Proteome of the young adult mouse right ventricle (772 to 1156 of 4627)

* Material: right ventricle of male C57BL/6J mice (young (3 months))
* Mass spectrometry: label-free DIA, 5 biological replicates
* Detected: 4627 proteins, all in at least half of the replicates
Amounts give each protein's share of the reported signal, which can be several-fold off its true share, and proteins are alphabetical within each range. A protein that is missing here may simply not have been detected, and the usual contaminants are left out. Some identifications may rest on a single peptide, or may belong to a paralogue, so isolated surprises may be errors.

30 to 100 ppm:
ATP-binding cassette sub-family B member 10, mitochondrial (Abcb10); Iron-sulfur clusters transporter ABCB7, mitochondrial (Abcb7); ATP-binding cassette sub-family D member 3 (Abcd3); ATP-binding cassette sub-family E member 1 (Abce1); Phosphatidylserine lipase ABHD16A (Abhd16a); Acetyl-CoA carboxylase 2 (Acacb); Acyl-coenzyme A thioesterase 9, mitochondrial (Acot9); Lysophosphatidic acid phosphatase type 6 (Acp6); Medium-chain acyl-CoA ligase ACSF2, mitochondrial (Acsf2); Alpha-actinin-1 (Actn1); Beta-centractin (Actr1b); N-acyl-aromatic-L-amino acid amidohydrolase (carboxylate-forming) (Acy3); Acylphosphatase-1 (Acyp1); Adenosine kinase (Adk); Adenylosuccinate synthetase isozyme 1 (Adss1); AFG1-like ATPase (Afg1l); Activator of 90 kDa heat shock protein ATPase homolog 1 (Ahsa1); A-kinase anchor protein 1, mitochondrial (Akap1); Aflatoxin B1 aldehyde reductase member 2 (Akr7a2); 4-trimethylaminobutyraldehyde dehydrogenase (Aldh9a1); Alpha-methylacyl-CoA racemase (Amacr); Ankyrin-2 (Ank2); Annexin A11 (Anxa11); Annexin A3 (Anxa3); Annexin A4 (Anxa4); AP-1 complex subunit beta-1 (Ap1b1); AP-2 complex subunit alpha-1 (Ap2a1); AP-2 complex subunit beta (Ap2b1); AP-2 complex subunit mu (Ap2m1).
Adipocyte plasma membrane-associated protein (Apmap); Apolipoprotein A-IV (Apoa4); Beta-2-glycoprotein 1 (Apoh); ADP-ribosylation factor-like protein 8B (Arl8b); Actin-related protein 2/3 complex subunit 5 (Arpc5); Arsenite methyltransferase (As3mt); Aspartyl/asparaginyl beta-hydroxylase (Asph); Isoaspartyl peptidase/L-asparaginase (Asrgl1); Bifunctional purine biosynthesis protein ATIC (Atic); ATP synthase mitochondrial F1 complex assembly factor 1 (Atpaf1); BAG family molecular chaperone regulator 2 (Bag2); BAG family molecular chaperone regulator 3 (Bag3); Branched-chain alpha-ketoacid dehydrogenase kinase (Bckdk); Serine hydrolase BPHL (Bphl); 3'(2'),5'-bisphosphate nucleotidase 1 (Bpnt1); Complement component 1 Q subcomponent-binding protein, mitochondrial (C1qbp); Carbonic anhydrase 14 (Ca14); Calcium-binding protein 39 (Cab39); Voltage-dependent calcium channel subunit alpha-2/delta-1 (Cacna2d1); Calumenin (Calu); Calcium/calmodulin-dependent protein kinase type 1 (Camk1); Cullin-associated NEDD8-dissociated protein 1 (Cand1); Adenylyl cyclase-associated protein 2 (Cap2); Calpain-2 catalytic subunit (Capn2); Probable cysteine--tRNA ligase, mitochondrial (Cars2); Caveolin-2 (Cav2); Caveolae-associated protein 2 (Cavin2); Carbonyl reductase [NADPH] 1 (Cbr1); Carbonyl reductase [NADPH] 2 (Cbr2).
Coiled-coil domain-containing protein 141 (Ccdc141); Coiled-coil domain-containing protein 90B, mitochondrial (Ccdc90b); T-complex protein 1 subunit epsilon (Cct5); Hsp90 co-chaperone Cdc37 (Cdc37); Protein CEBPZOS (Cebpzos); Centromere protein V (Cenpv); Coiled-coil-helix-coiled-coil-helix domain-containing protein 7 (Chchd7); Charged multivesicular body protein 4b (Chmp4b); Cholinephosphotransferase 1 (Chpt1); Cytosolic non-specific dipeptidase (Cndp2); Cytochrome c oxidase assembly factor 7 (Coa7); Catechol O-methyltransferase (Comt); Coatomer subunit alpha (Copa); COP9 signalosome complex subunit 4 (Cops4); COP9 signalosome complex subunit 7a (Cops7a); Coenzyme Q-binding protein COQ10 homolog B, mitochondrial (Coq10b); Ubiquinone biosynthesis O-methyltransferase, mitochondrial (Coq3); Ubiquinone biosynthesis protein COQ4 homolog, mitochondrial (Coq4); Coronin-6 (Coro6); Cytochrome c oxidase subunit 7A2-like, mitochondrial (Cox7a2l); Carboxypeptidase Q (Cpq); Carnitine O-palmitoyltransferase 1, liver isoform (Cpt1a); Complement component receptor 1-like protein (Cr1l); Adapter molecule crk (Crk); Exportin-2 (Cse1l); Catenin alpha-3 (Ctnna3); Cytoglobin (Cygb); Small ribosomal subunit protein mS29 (Dap3); Aspartate--tRNA ligase, cytoplasmic (Dars1).
Dephospho-CoA kinase domain-containing protein (Dcakd); Dynactin subunit 2 (Dctn2); DNA damage-binding protein 1 (Ddb1); Dolichyl-diphosphooligosaccharide--protein glycosyltransferase 48 kDa subunit (Ddost); ATP-dependent RNA helicase DDX1 (Ddx1); Probable ATP-dependent RNA helicase DDX6 (Ddx6); Dihydroorotate dehydrogenase (quinone), mitochondrial (Dhodh); Dehydrogenase/reductase SDR family member 1 (Dhrs1); ATP synthase subunit s, mitochondrial (Dmac2l); DnaJ homolog subfamily A member 4 (Dnaja4); DnaJ homolog subfamily B member 4 (Dnajb4); DnaJ homolog subfamily C member 11 (Dnajc11); Mitochondrial import inner membrane translocase subunit TIM14 (Dnajc19); Dynamin-2 (Dnm2); Dermatopontin (Dpt); Desmoglein-2 (Dsg2); Dystrobrevin alpha (Dtna); Deoxyuridine 5'-triphosphate nucleotidohydrolase (Dut); Dysferlin (Dysf); Ethylmalonyl-CoA decarboxylase (Echdc1); Enoyl-CoA hydratase domain-containing protein 3, mitochondrial (Echdc3); Evolutionarily conserved signaling intermediate in Toll pathway, mitochondrial (Ecsit); Eukaryotic translation initiation factor 2 subunit 3, X-linked (Eif2s3x); Eukaryotic translation initiation factor 3 subunit A (Eif3a); Eukaryotic translation initiation factor 3 subunit E (Eif3e); Eukaryotic translation initiation factor 3 subunit F (Eif3f); Eukaryotic translation initiation factor 3 subunit K (Eif3k); Eukaryotic initiation factor 4A-I (Eif4a1); Eukaryotic translation initiation factor 4B (Eif4b).
Eukaryotic translation initiation factor 4 gamma 1 (Eif4g1); Eukaryotic translation initiation factor 4H (Eif4h); ELAV-like protein 1 (Elavl1); Echinoderm microtubule-associated protein-like 1 (Eml1); Ectonucleoside triphosphate diphosphohydrolase 2 (Entpd2); Epoxide hydrolase 1 (Ephx1); Endoplasmic reticulum resident protein 29 (Erp29); Eukaryotic peptide chain release factor subunit 1 (Etf1); Electron transfer flavoprotein regulatory factor 1 (Etfrf1); Ezrin (Ezr); Coagulation factor XIII A chain (F13a1); Fumarylacetoacetase (Fah); Oxaloacetate tautomerase FAHD1, mitochondrial (Fahd1); rRNA 2'-O-methyltransferase fibrillarin (Fbl); Adrenodoxin, mitochondrial (Fdx1); Ferrochelatase, mitochondrial (Fech); Fermitin family homolog 2 (Fermt2); Fibroblast growth factor 1 (Fgf1); Four and a half LIM domains protein 1 (Fhl1); Peptidyl-prolyl cis-trans isomerase FKBP2 (Fkbp2); Filamin-A (Flna); Flotillin-1 (Flot1); Fibronectin (Fn1); RNA-binding protein FXR2 (Fxr2); Glycine--tRNA ligase (Gars1); 1,4-alpha-glucan-branching enzyme (Gbe1); 2-amino-3-ketobutyrate coenzyme A ligase, mitochondrial (Gcat); Glycine cleavage system H protein, mitochondrial (Gcsh); Gap junction alpha-1 protein (Gja1).
Glycerol kinase (Gk); Glutamine synthetase (Glul); GMP reductase 1 (Gmpr); GMP synthase [glutamine-hydrolyzing] (Gmps); Guanine nucleotide-binding protein subunit alpha-11 (Gna11); Glypican-1 (Gpc1); Glycerophosphocholine phosphodiesterase GPCPD1 (Gpcpd1); Glycerol-3-phosphate dehydrogenase, mitochondrial (Gpd2); COP9 signalosome complex subunit 1 (Gps1); Glutathione reductase, mitochondrial (Gsr); Holocytochrome c-type synthase (Hccs); Vigilin (Hdlbp); Hydroxymethylglutaryl-CoA lyase, mitochondrial (Hmgcl); Heterogeneous nuclear ribonucleoprotein A1 (Hnrnpa1); Heterogeneous nuclear ribonucleoprotein D0 (Hnrnpd); Heterogeneous nuclear ribonucleoprotein H2 (Hnrnph2); Heterogeneous nuclear ribonucleoprotein L (Hnrnpl); Heterogeneous nuclear ribonucleoprotein M (Hnrnpm); Hypoxanthine-guanine phosphoribosyltransferase (Hprt1); GTPase HRas (Hras); Heat shock protein beta-2 (Hspb2); Serine protease HTRA2, mitochondrial (Htra2); Isoleucine--tRNA ligase, cytoplasmic (Iars1); Insulin-degrading enzyme (Ide); Ig gamma-1 chain C region secreted form (Ighg1); Immunoglobulin kappa chain variable 6-17 (Igkv6-17); Scaffold protein ILK (Ilk); Iron-sulfur cluster assembly 1 homolog, mitochondrial (Isca1); Inosine triphosphate pyrophosphatase (Itpa).
Inositol 1,4,5-trisphosphate-gated calcium channel ITPR3 (Itpr3); Kinesin-1 heavy chain (Kif5b); Importin subunit beta-1 (Kpnb1); GTPase KRas (Kras); L-2-hydroxyglutarate dehydrogenase, mitochondrial (L2hgdh); Laminin subunit alpha-4 (Lama4); Laminin subunit alpha-5 (Lama5); Lysosome-associated membrane glycoprotein 1 (Lamp1); Ragulator complex protein LAMTOR2 (Lamtor2); Probable leucine--tRNA ligase, mitochondrial (Lars2); Delta(14)-sterol reductase LBR (Lbr); Lysocardiolipin acyltransferase 1 (Lclat1); LIM and calponin homology domains-containing protein 1 (Limch1); Protein ERGIC-53 (Lman1); Lamin-B2 (Lmnb2); Leiomodin-2 (Lmod2); Endoplasmic reticulum junction formation protein lunapark (Lnpk); Leucine-rich repeat-containing protein 59 (Lrrc59); U6 snRNA-associated Sm-like protein LSm3 (Lsm3); Leukotriene A-4 hydrolase (Lta4h); LYR motif-containing protein 4 (Lyrm4); Core histone macro-H2A.1 (Macroh2a1); Core histone macro-H2A.2 (Macroh2a2); Mitogen-activated protein kinase kinase kinase 20 (Map3k20); MAP7 domain-containing protein 1 (Map7d1); Microtubule-associated protein RP/EB family member 3 (Mapre3); Magnesium-dependent phosphatase 1 (Mdp1); NADP-dependent malic enzyme (Me1); Protein MEMO1 (Memo1).
Mitofusin-1 (Mfn1); Monoglyceride lipase (Mgll); Migration and invasion enhancer 1 (Mien1); Mitochondrial intermediate peptidase (Mipep); Muscular LMNA-interacting protein (Mlip); Methylmalonic aciduria type A homolog, mitochondrial (Mmaa); Corrinoid adenosyltransferase MMAB (Mmab); 3-mercaptopyruvate sulfurtransferase (Mpst); Large ribosomal subunit protein uL18m (Mrpl18); Large ribosomal subunit protein uL22m (Mrpl22); Large ribosomal subunit protein mL37 (Mrpl37); Large ribosomal subunit protein mL44 (Mrpl44); Large ribosomal subunit protein uL29m (Mrpl47); Large ribosomal subunit protein mL49 (Mrpl49); Large ribosomal subunit protein mL53 (Mrpl53); Small ribosomal subunit protein mS23 (Mrps23); Large ribosomal subunit protein mL65 (Mrps30); Small ribosomal subunit protein mS34 (Mrps34); RNA-binding protein Musashi homolog 2 (Msi2); Methionine-R-sulfoxide reductase B2, mitochondrial (Msrb2); Methionine-R-sulfoxide reductase B3, mitochondrial (Msrb3); S-methyl-5'-thioadenosine phosphorylase (Mtap); Cytochrome c oxidase subunit 1 (Mtco1); Mitochondrial fission regulator 1-like (Mtfr1l); Myotubularin (Mtm1); Myosin-14 (Myh14); Unconventional myosin-XVIIIa (Myo18a); Nucleosome assembly protein 1-like 4 (Nap1l4); Deaminated glutathione amidase (Nit1).
Omega-amidase NIT2 (Nit2); Nucleoside diphosphate kinase A (Nme1); NSFL1 cofactor p47 (Nsfl1c); Diphosphoinositol polyphosphate phosphohydrolase 1 (Nudt3); Mitochondrial coenzyme A diphosphatase NUDT8 (Nudt8); 3-oxoacyl-[acyl-carrier-protein] synthase, mitochondrial (Oxsm); Protein kinase C and casein kinase II substrate protein 3 (Pacsin3); Platelet-activating factor acetylhydrolase IB subunit beta (Pafah1b1); PALM2-AKAP2 fusion protein (Pakap); Palladin (Palld); Palmdelphin (Palmd); Prenylcysteine oxidase 1 (Pcyox1); Programmed cell death protein 5 (Pdcd5); Programmed cell death 6-interacting protein (Pdcd6ip); Protein disulfide-isomerase A6 (Pdia6); [Pyruvate dehydrogenase (acetyl-transferring)] kinase isozyme 4, mitochondrial (Pdk4); PDZ and LIM domain protein 1 (Pdlim1); PGC-1 and ERR-induced regulator in muscle protein 1 (Perm1); 6-phosphofructo-2-kinase/fructose-2,6-bisphosphatase 2 (Pfkfb2); ATP-dependent 6-phosphofructokinase, liver type (Pfkl); 6-phosphogluconate dehydrogenase, decarboxylating (Pgd); 14 kDa phosphohistidine phosphatase (Phpt1); Perilipin-2 (Plin2); Proteolipid protein 2 (Plp2); Xaa-Arg dipeptidase (Pm20d2); Purine nucleoside phosphorylase (Pnp); NADPH--cytochrome P450 reductase (Por); Inorganic pyrophosphatase 2, mitochondrial (Ppa2); Protein phosphatase 1A (Ppm1a).
Protein phosphatase Mn(2+)-dependent 1K (Ppm1k); Protein phosphatase 1 regulatory subunit 12B (Ppp1r12b); Protein phosphatase 1 regulatory subunit 3A (Ppp1r3a); Protein phosphatase 1 regulatory subunit 7 (Ppp1r7); Serine/threonine-protein phosphatase 2A 55 kDa regulatory subunit B alpha isoform (Ppp2r2a); Protein phosphatase 3 catalytic subunit alpha (Ppp3ca); Guanine nucleotide-exchange factor SEC12 (Preb); Prolargin (Prelp); 5'-AMP-activated protein kinase catalytic subunit alpha-2 (Prkaa2); cAMP-dependent protein kinase catalytic subunit alpha (Prkaca); Peripherin (Prph); Proteasome subunit alpha type-2 (Psma2); Proteasome subunit alpha type-3 (Psma3); Proteasome subunit alpha type-5 (Psma5); Proteasome subunit alpha type-7 (Psma7); Proteasome subunit beta type-3 (Psmb3); Proteasome subunit beta type-5 (Psmb5); 26S proteasome regulatory subunit 7 (Psmc2); 26S proteasome regulatory subunit 8 (Psmc5); 26S proteasome regulatory subunit 10B (Psmc6); 26S proteasome non-ATPase regulatory subunit 1 (Psmd1); 26S proteasome non-ATPase regulatory subunit 11 (Psmd11); 26S proteasome non-ATPase regulatory subunit 12 (Psmd12); 26S proteasome non-ATPase regulatory subunit 14 (Psmd14); 26S proteasome non-ATPase regulatory subunit 2 (Psmd2); 26S proteasome non-ATPase regulatory subunit 3 (Psmd3); 26S proteasome non-ATPase regulatory subunit 6 (Psmd6); 26S proteasome non-ATPase regulatory subunit 7 (Psmd7); 26S proteasome non-ATPase regulatory subunit 8 (Psmd8).
Proteasome activator complex subunit 2 (Psme2); Prostaglandin E synthase 2 (Ptges2); Tyrosine-protein phosphatase non-receptor type 11 (Ptpn11); Glutamine--tRNA ligase (Qars1); Ras-related protein Rab-10 (Rab10); Ras-related protein Rab-12 (Rab12); Ras-related protein Rab-14 (Rab14); Ras-related protein Rab-21 (Rab21); Ras-related protein Rab-2A (Rab2a); Ras-related protein Rab-3A (Rab3a); Ras-related protein Rab-5A (Rab5a); Geranylgeranyl transferase type-2 subunit alpha (Rabggta); Ras-related protein Ral-B (Ralb); Arginine--tRNA ligase, cytoplasmic (Rars1); RNA-binding protein 24 (Rbm24/Rbm38); Retinol dehydrogenase 14 (Rdh14); Radixin (Rdx); GTP-binding protein Rheb (Rheb); Mitochondrial Rho GTPase 1 (Rhot1); Ribonuclease inhibitor (Rnh1); Aminopeptidase B (Rnpep); Large ribosomal subunit protein eL42 (Rpl36a); Large ribosomal subunit protein eL39 (Rpl39); Large ribosomal subunit protein uL3-like (Rpl3l); Large ribosomal subunit protein uL18 (Rpl5); Dolichyl-diphosphooligosaccharide--protein glycosyltransferase subunit 1 (Rpn1); Small ribosomal subunit protein uS19 (Rps15); Small ribosomal subunit protein eS21 (Rps21); Small ribosomal subunit protein uS12 (Rps23).
GTP-binding protein RAD (Rrad); Ras suppressor protein 1 (Rsu1); Reticulon-4 (Rtn4); Phosphatidylinositol-3-phosphatase SAC1 (Sacm1l); Ribosome maturation protein SBDS (Sbds); Secernin-2 (Scrn2); Vesicle-trafficking protein SEC22b (Sec22b); Protein transport protein Sec23A (Sec23a); SERPINE1 mRNA-binding protein 1 (Serbp1); Serine hydrolase-like protein (Serhl); Serpin H1 (Serpinh1); SET domain-containing protein 4 (Setd4); Splicing factor, proline- and glutamine-rich (Sfpq); SH3 domain-binding glutamic acid-rich protein (Sh3bgr); NAD-dependent protein deacetylase sirtuin-3 (Sirt3); Solute carrier family 12 member 7 (Slc12a7); Mitochondrial glutamate carrier 1 (Slc25a22); Choline transporter-like protein 2 (Slc44a2); SRA stem-loop-interacting RNA-binding protein, mitochondrial (Slirp); E3 ubiquitin-protein ligase SMURF1 (Smurf1); Staphylococcal nuclease domain-containing protein 1 (Snd1); Small nuclear ribonucleoprotein Sm D2 (Snrpd2); Small nuclear ribonucleoprotein Sm D3 (Snrpd3); Striated muscle-specific serine/threonine-protein kinase (Speg); Mitochondrial inner membrane m-AAA protease component paraplegin (Spg7); SPRY domain-containing protein 4 (Spryd4); Sorcin (Sri); Serine/arginine-rich splicing factor 7 (Srsf7); Metalloreductase STEAP4 (Steap4).
STE20/SPS1-related proline-alanine-rich protein kinase (Stk39); Surfeit locus protein 4 (Surf4); Synaptogyrin-1 (Syngr1); Synaptopodin (Synpo); Synaptopodin 2-like protein (Synpo2l); Translational activator of cytochrome c oxidase 1 (Taco1); FAST kinase domain-containing protein 4 (Tbrg4); Mitochondrial import inner membrane translocase subunit Tim21 (Timm21); Mitochondrial import inner membrane translocase subunit Tim23 (Timm23); Mitochondrial import inner membrane translocase subunit TIM50 (Timm50); Complex I assembly factor TIMMDC1, mitochondrial (Timmdc1); Transmembrane emp24 domain-containing protein 10 (Tmed10); Transmembrane emp24 domain-containing protein 9 (Tmed9); Voltage-gated monoatomic cation channel TMEM109 (Tmem109); Transmembrane protein 143 (Tmem143); Transmembrane protein 160 (Tmem160); Trimethyllysine dioxygenase, mitochondrial (Tmlhe); Thioredoxin-related transmembrane protein 1 (Tmx1); Thioredoxin-related transmembrane protein 2 (Tmx2); Mitochondrial import receptor subunit TOM70 (Tomm70); Tumor protein D54 (Tpd52l2); Tropomyosin beta chain (Tpm2); Tropomyosin alpha-3 chain (Tpm3); Thiosulfate sulfurtransferase (Tst); Tetratricopeptide repeat protein 38 (Ttc38); Thioredoxin domain-containing protein 17 (Txndc17); Thioredoxin reductase 1, cytoplasmic (Txnrd1); UBX domain-containing protein 1 (Ubxn1); Ubiquinol-cytochrome c reductase complex assembly factor 1 (Uqcc1).
Ubiquitin carboxyl-terminal hydrolase 14 (Usp14); Vesicle-associated membrane protein-associated protein A (Vapa); von Willebrand factor A domain-containing protein 5A (Vwa5a); Tryptophan--tRNA ligase, cytoplasmic (Wars1); WW domain-binding protein 2 (Wbp2); Xanthine dehydrogenase/oxidase (Xdh); 14-3-3 protein theta (Ywhaq); Zinc finger CW-type PWWP domain protein 1 (Zcwpw1).